**Oryza sativa Os09g0533400 (Lon protease homolog 2, peroxisomal)**

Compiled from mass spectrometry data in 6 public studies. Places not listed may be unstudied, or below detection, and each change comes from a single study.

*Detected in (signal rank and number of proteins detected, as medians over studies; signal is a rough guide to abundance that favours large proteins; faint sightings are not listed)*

leaf — no. 1500 of 6200 (5 studies, 380 to 5000)
leaf (Oryza sativa with Magnaporthe oryzae) — no. 1500 of 2300 (1 study)

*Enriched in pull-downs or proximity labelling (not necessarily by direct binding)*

pull-downs from native extracts of 2-week-old rice seedlings; pull-down from GPX1-overexpressing line vs wild type: 3.4× (n=3)